Title: Os08g0379400 – Os08g0379400 protein, Oryza sativa

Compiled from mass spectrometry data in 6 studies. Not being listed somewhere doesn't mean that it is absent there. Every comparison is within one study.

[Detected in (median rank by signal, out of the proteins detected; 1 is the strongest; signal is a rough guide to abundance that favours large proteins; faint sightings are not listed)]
  seedling  rank 200 of 4200 (1 study)
  leaf (Oryza sativa with Schizotetranychus oryzae)  rank 73 of 510 (1 study)
  leaf  rank 420 of 6800 (4 studies, 61 to 1700)
  shoot (Oryza sativa with Rhizoctonia solani)  rank 560 of 4300 (1 study)
  shoot  rank 840 of 4300 (1 study)

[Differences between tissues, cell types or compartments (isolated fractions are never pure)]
  seed vs leaf — Oryza sativa — 4.9× lower (n=3)